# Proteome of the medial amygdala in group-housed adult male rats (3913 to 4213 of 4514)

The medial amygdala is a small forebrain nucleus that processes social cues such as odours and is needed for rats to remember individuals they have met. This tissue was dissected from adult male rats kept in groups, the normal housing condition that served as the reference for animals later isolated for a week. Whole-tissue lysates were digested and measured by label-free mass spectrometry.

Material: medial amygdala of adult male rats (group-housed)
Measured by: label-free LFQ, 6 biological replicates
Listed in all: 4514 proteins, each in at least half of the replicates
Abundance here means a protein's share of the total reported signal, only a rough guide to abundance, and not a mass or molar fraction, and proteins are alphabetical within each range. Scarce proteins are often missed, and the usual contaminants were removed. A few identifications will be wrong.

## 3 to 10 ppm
Acbd5 (Acyl-CoA-binding domain-containing protein 5)
Acy3 (N-acyl-aromatic-L-amino acid amidohydrolase (carboxylate-forming))
Adcy10 (Adenylate cyclase type 10)
Amfr (E3 ubiquitin-protein ligase AMFR)
Anapc1 (Anaphase promoting complex subunit 1)
Arl10
Ces1e (Carboxylesterase 1E)
Dact3 (Dishevelled-binding antagonist of beta-catenin 3)
Dnajc19
Galk2 (N-acetylgalactosamine kinase)
Hrh1 (Histamine H1 receptor)
Lysmd2 (LysM, putative peptidoglycan-binding, domain containing 2)
Miga2 (Mitoguardin 2)
Mrpl43 (Large ribosomal subunit protein mL43)
Ndufaf7 (Protein arginine methyltransferase NDUFAF7, mitochondrial)
Nup214 (Nucleoporin 214)
Ppig (Peptidyl-prolyl cis-trans isomerase G)
Sart1 (U4/U6.U5 tri-snRNP-associated protein 1)
Snn (Stannin)
Stard7 (Phosphatidylcholine transfer protein)
Tubgcp2
Unc119b (Malectin)
Urod (Uroporphyrinogen decarboxylase)
Wrnip1 (ATPase WRNIP1)

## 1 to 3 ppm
A0A0G2JUM8
A0A0G2K1N9
Abcb6 (ATP-binding cassette sub-family B member 6)
Abcd2 (ATP-binding cassette sub-family D member 2)
Abcf3 (ATP-binding cassette sub-family F member 3)
Ablim3 (Actin binding LIM protein family, member 3)
Acvr2a (Activin receptor type-2A)
Adam9 (ADAM metallopeptidase domain 9)
Adgra1 (Adhesion G protein-coupled receptor A1)
Adgrl2 (Adhesion G protein-coupled receptor L2)
Adi1 (Acireductone dioxygenase)
Agfg2 (ArfGAP with FG repeats 2)
Akap1 (A-kinase anchor protein 1, mitochondrial)
Akap8 (A-kinase anchor protein 8)
Alg5
Anapc7 (Anaphase promoting complex subunit 7)
Ankrd34b (Ankyrin repeat domain 34B)
Ankrd63
Anlnl1 (Anillin)
Ano6 (Anoctamin)
Anxa1 (Annexin A1)
Arhgef1 (Rho guanine nucleotide exchange factor 1)
Armc9 (LisH domain-containing protein ARMC9)
Armcx2 (Armadillo repeat containing, X-linked 2)
Asic2 (Acid-sensing ion channel 2)
Asph (Aspartyl/asparaginyl beta-hydroxylase)
Atg13 (Autophagy-related protein 13)
Atg16l1 (Autophagy-related protein 16-1)
B3gat3 (Galactosylgalactosylxylosylprotein 3-beta-glucuronosyltransferase)
Baalc (Brain and acute leukemia cytoplasmic protein)
Bcar1 (Breast cancer anti-estrogen resistance protein 1)
Ca3 (Carbonic anhydrase 3)
Ccdc28a (Coiled-coil domain containing 28A)
Ccn3 (CCN family member 3)
Cdc23 (Cell division cycle protein 23 homolog)
Cdh6 (Cadherin-6)
Cdkn1b (Cyclin-dependent kinase inhibitor 1B)
Celf6 (CUGBP, Elav-like family member 6)
Cert1 (Ceramide transfer protein)
Cgnl1 (Cingulin-like 1)
Chmp2b (Charged multivesicular body protein 2B)
Ciao1 (Probable cytosolic iron-sulfur protein assembly protein CIAO1)
Ckap2l (Cytoskeleton associated protein 2-like)
Clic1 (Chloride intracellular channel protein 1)
Cntn3 (Contactin-3)
Cntn6 (Contactin-6)
Cog4 (Conserved oligomeric Golgi complex subunit 4)
Commd1 (COMM domain-containing protein 1)
Commd3 (COMM domain-containing protein 3)
Commd7 (COMM domain containing 7)
Coq10a (Coenzyme Q-binding protein COQ10 homolog B, mitochondrial)
Cpm
Csdc2 (Cold shock domain-containing protein C2)
Csmd2 (CUB and Sushi multiple domains 2)
Cstf1 (Cleavage stimulation factor subunit 1)
Ctnnbl1 (Beta-catenin-like protein 1)
Daglb (Diacylglycerol lipase-beta)
Dcaf8 (DDB1- and CUL4-associated factor 8)
Dcakd (Dephospho-CoA kinase domain-containing protein)
Dcc (Netrin receptor DCC)
Dcun1d3 (DCN1-like protein 3)
Dennd5b (DENN domain containing 5B)
Dgke (Diacylglycerol kinase)
Dhodh (Dihydroorotate dehydrogenase (quinone), mitochondrial)
Dner (Delta and Notch-like epidermal growth factor-related receptor)
Dock1
Ebag9 (Receptor-binding cancer antigen expressed on SiSo cells)
Ednrb (Endothelin receptor type B)
Eif2ak2 (Interferon-induced, double-stranded RNA-activated protein kinase)
Elac1 (Zinc phosphodiesterase ELAC protein 1)
Eml6 (EMAP like 6)
Epha5 (Ephrin type-A receptor 5)
Ergic3 (Endoplasmic reticulum-Golgi intermediate compartment protein)
Fam177a1
Fam98a (Protein FAM98A)
Fcho2 (F-BAR domain only protein 2)
Fchsd2 (F-BAR and double SH3 domains protein 2)
Flad1
Fmr1 (Fragile X messenger ribonucleoprotein 1)
Fxn (Frataxin, mitochondrial)
G4 (Uncharacterized protein C6orf47 homolog)
Gabra5 (Gamma-aminobutyric acid receptor subunit alpha-5)
Gale (UDP-glucose 4-epimerase)
Galns (N-acetylgalactosamine-6-sulfatase)
Gcat (Glycine C-acetyltransferase)
Gfer (FAD-linked sulfhydryl oxidase ALR)
Ghdc (GH3 domain containing)
Gigyf1 (GRB10 interacting GYF protein 1)
Glra2 (Glycine receptor subunit alpha-2)
Gnal (Guanine nucleotide-binding protein G(olf) subunit alpha)
Gng7 (Guanine nucleotide-binding protein G(I)/G(S)/G(O) subunit gamma-7)
Golga2 (Golgin subfamily A member 2)
Golga4 (Golgin subfamily A member 4)
Gopc (Golgi-associated PDZ and coiled-coil motif-containing protein)
Grik2 (Glutamate receptor ionotropic, kainate 2)
Gstm6
H1-1 (Histone H1.1)
Hars2 (histidine--tRNA ligase)
Hcn3 (Potassium/sodium hyperpolarization-activated cyclic nucleotide-gated channel 3)
Htatsf1 (17S U2 SnRNP complex component HTATSF1)
Igtp (Interferon gamma induced GTPase)
Ik (Protein Red)
Il1rapl1 (Interleukin-1 receptor accessory protein-like 1)
Insr (Insulin receptor)
Iqcb1 (IQ motif containing B1)
Itih4 (Inter-alpha-trypsin inhibitor heavy chain 4)
Itpk1 (Inositol-tetrakisphosphate 1-kinase)
Kcmf1 (E3 ubiquitin-protein ligase KCMF1)
Kcnab1 (Voltage-gated potassium channel subunit beta-1)
Kif13b (Kinesin-like protein)
Klc4 (Kinesin light chain 4)
Kng1l1 (T-kininogen 2)
Lars2 (leucine--tRNA ligase)
Lmtk2 (Serine/threonine-protein kinase LMTK2)
LOC100911713
LOC683884 (Acyl carrier protein)
Lrfn4 (Leucine-rich repeat and fibronectin type-III domain-containing protein 4)
Lrrc4c (Leucine rich repeat containing 4C)
Mad1l1 (Mitotic arrest deficient 1 like 1)
Magee1 (Melanoma-associated antigen E1)
Map3k20 (Mitogen-activated protein kinase kinase kinase 20)
Map4k5 (Mitogen-activated protein kinase kinase kinase kinase)
Mapk14 (Mitogen-activated protein kinase 14)
Mboat2 (Membrane-bound glycerophospholipid O-acyltransferase 2)
Mctp1 (Multiple C2 and transmembrane domain-containing protein 1)
Meak7 (MTOR-associated protein MEAK7)
Mios (Meiosis regulator for oocyte development)
Mpc1 (Mitochondrial pyruvate carrier 1)
Mrpl46 (Large ribosomal subunit protein mL46)
Mrpl47
Mrpl48 (Mitochondrial ribosomal protein L48)
Mrps11 (Mitochondrial ribosomal protein S11)
Mta2 (Metastasis-associated gene family, member 2)
Myo1b (Unconventional myosin-Ib)
Myo5b (Unconventional myosin-Vb)
Naa50 (N-alpha-acetyltransferase 50)
Nars2 (asparagine--tRNA ligase)
Nck1 (NCK adaptor protein 1)
Ncor2 (Nuclear receptor corepressor 2)
Ncstn (Nicastrin)
Necap2 (Adaptin ear-binding coat-associated protein 2)
Nelfa (Wolf-Hirschhorn syndrome candidate 2 (Human))
Nemf (Ribosome quality control complex subunit NEMF)
Ntpcr (Nucleoside-triphosphatase, cancer-related)
Nudt16l1 (Tudor-interacting repair regulator protein)
Nup133 (Nuclear pore complex protein Nup133)
Nup205 (Nucleoporin 205)
Nup210 (Nuclear pore membrane glycoprotein 210)
Nup210l (Nucleoporin 210-like)
Nup35 (Nucleoporin NUP35)
Nup98 (Nuclear pore complex protein Nup98-Nup96)
Nxph1 (Neurexophilin-1)
Osbpl10 (Oxysterol-binding protein)
Otud7b
Pacsin3 (Protein kinase C and casein kinase substrate in neurons 3)
Pald1 (Paladin)
Pcdhac2 (Cadherin-related neuronal receptor c2)
Pcdhb21
Pcyt1a (Choline-phosphate cytidylyltransferase A)
Pelo (Protein pelota homolog)
Pex5 (Peroxisomal targeting signal 1 receptor)
Pgm5 (Phosphoglucomutase-like protein 5)
Phka1 (Phosphorylase b kinase regulatory subunit alpha, skeletal muscle isoform)
Phyhd1 (Phytanoyl-CoA dioxygenase domain-containing protein 1)
Pigk
Pik3cb (Phosphatidylinositol 4,5-bisphosphate 3-kinase catalytic subunit beta isoform)
Pip4p2 (Type 2 phosphatidylinositol 4,5-bisphosphate 4-phosphatase)
Pla2g6 (85/88 kDa calcium-independent phospholipase A2)
Plg (Plasminogen)
Plxna2 (Plexin-A2)
Pnkd (PNKD metallo-beta-lactamase domain containing)
Polr2c (DNA-directed RNA polymerase II subunit RPB3)
Polr2h (DNA-directed RNA polymerases I, II, and III subunit RPABC3)
Ppl (Periplakin)
Ppox (Amine oxidase)
Ppp1r8
Ppp2r2c (Serine/threonine-protein phosphatase 2A 55 kDa regulatory subunit B gamma isoform)
Ppp6r1
Prcp (Lysosomal Pro-X carboxypeptidase)
Prkci (Protein kinase C iota type)
Prp4k (Serine/threonine-protein kinase PRP4 homolog)
Prpf3 (U4/U6 small nuclear ribonucleoprotein Prp3)
Prpf31 (U4/U6 small nuclear ribonucleoprotein Prp31)
Prph (Peripherin)
Psmg2 (Proteasome assembly chaperone 2)
Ptk7
Ptpn1 (Tyrosine-protein phosphatase non-receptor type 1)
Q642A4 (UPF0598 protein C8orf82 homolog)
R3hdm1 (R3H domain containing 1)
Rab34 (Ras-related protein Rab-34)
Rabepk (Rab9 effector protein with kelch motifs)
Ralbp1 (RalA-binding protein 1)
Ramac (RNA guanine-7 methyltransferase activating subunit)
Rbm4b (RNA-binding protein 4B)
Rell2 (RELT-like protein 2)
Reln (Reelin)
RGD1311783
Rgma (Repulsive guidance molecule BMP co-receptor a)
Rimoc1 (RAB7A interacting MON1-CCZ1 complex subunit 1)
Rnf20 (E3 ubiquitin protein ligase)
Robo1 (Roundabout homolog 1)
Rp2 (Protein XRP2)
Rspry1 (Ring finger and SPRY domain containing 1)
Rtn4rl2 (Reticulon-4 receptor-like 2)
Rufy1 (RUN and FYVE domain-containing protein 1)
Rundc3b (RUN domain-containing protein 3B)
Sbf2 (LOC691036 protein)
Scfd2 (Sec1 family domain containing 2)
Scpep1 (Retinoid-inducible serine carboxypeptidase)
Selenom (Selenoprotein M)
Sgsm2 (Small G protein signaling modulator 2)
Slc25a29 (Mitochondrial basic amino acids transporter)
Slc25a36 (Solute carrier family 25 member 36)
Slc33a1 (Acetyl-coenzyme A transporter 1)
Slc39a7 (Zinc transporter SLC39A7)
Slc4a8 (Electroneutral sodium bicarbonate exchanger 1)
Slitrk5 (SLIT and NTRK-like family, member 5)
Smarca4 (SWI/SNF-related matrix-associated actin-dependent regulator of chromatin subfamily A member 4)
Smndc1 (Survival of motor neuron-related-splicing factor 30)
Sncg (Gamma-synuclein)
Snrk (SNF-related serine/threonine-protein kinase)
Spag7 (Sperm-associated antigen 7)
Spata2 (Spermatogenesis-associated protein 2)
Spg21 (Maspardin)
Srgap1 (SLIT-ROBO Rho GTPase-activating protein 1)
Srpra (Signal recognition particle receptor subunit alpha)
Srsf11 (Serine and arginine rich splicing factor 11)
Stmn2 (Stathmin-2)
Stx17 (Syntaxin-17)
Stx18 (Syntaxin-18)
Taco1 (Translational activator of cytochrome c oxidase 1)
Tcf20 (Transcription factor 20)
Tcf25 (Transcription factor 25)
Tcof1 (Treacle ribosome biogenesis factor 1)
Timm17b (Translocase of inner mitochondrial membrane 17b)
Tk2 (Thymidine kinase 2, mitochondrial)
Tmeff1 (Tomoregulin-1)
Tmem160
Tmem245 (Transmembrane protein 245)
Tmem47 (Transmembrane protein 47)
Tnpo1 (Transportin-1)
Top2a (DNA topoisomerase 2-alpha)
Tor1a (Torsin-1A)
Tox3/Tox4 (TOX high mobility group box family member 3)
Tp53bp2 (Tumor protein p53 binding protein, 2)
Tpm1 (Tropomyosin 1, alpha, isoform CRA_a)
Ttgn1 (Trans-Golgi network integral membrane protein TGN38)
Ubap2 (Ubiquitin-associated protein 2)
Ube2j1 (Ubiquitin-conjugating enzyme E2, J1)
Ublcp1 (Ubiquitin-like domain-containing CTD phosphatase 1)
Ubr3 (E3 ubiquitin-protein ligase)
Ubtf (Nucleolar transcription factor 1)
Ugcg (Ceramide glucosyltransferase)
Unc5a (Netrin receptor UNC5A)
Unc5c (Netrin receptor UNC5C)
Upf2 (UPF2, regulator of nonsense mediated mRNA decay)
Usp12 (ubiquitinyl hydrolase 1)
Usp19 (Ubiquitin carboxyl-terminal hydrolase 19)
Usp35 (Ubiquitin carboxyl-terminal hydrolase)
Usp39 (Ubiquitin carboxyl-terminal hydrolase 39)
Utrn (Utrophin)
Vps26c (Vacuolar protein sorting-associated protein 26C)
Vps41 (Vacuolar protein sorting-associated protein 41 homolog)
Vps8 (VPS8 subunit of CORVET complex)
Vwa1 (von Willebrand factor A domain-containing protein 1)
Vwa5a (von Willebrand factor A domain-containing protein 5A)
Vwa8 (von Willebrand factor A domain-containing protein 8)
Washc1 (WASH complex subunit 1)
Wdr20 (WD repeat-containing protein 20)
Wwp1 (E3 ubiquitin-protein ligase)
Xpr1 (Solute carrier family 53 member 1)
Xrcc4
Yars2 (Tyrosine--tRNA ligase, mitochondrial)
Yme1l1 (ATP-dependent zinc metalloprotease YME1L1)
Zc3h14 (Zinc finger CCCH domain-containing protein 14)
Zdbf2 (Zinc finger, DBF-type containing 2)
Zdhhc5 (Palmitoyltransferase ZDHHC5)